Gallus gallus B-cell CLL/lymphoma 7 protein family member A (BCL7A)

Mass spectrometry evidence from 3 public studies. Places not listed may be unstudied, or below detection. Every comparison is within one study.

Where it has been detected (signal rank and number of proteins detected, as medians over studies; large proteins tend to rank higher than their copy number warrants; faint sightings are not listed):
- DT40 cells — no. 2200 of 6100 (1 study)
- brain — no. 4300 of 6300 (1 study)

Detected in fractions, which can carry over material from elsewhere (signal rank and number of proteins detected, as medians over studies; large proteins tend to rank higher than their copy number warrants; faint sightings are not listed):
- DT40 cells, chromatin — no. 950 of 4200 (1 study)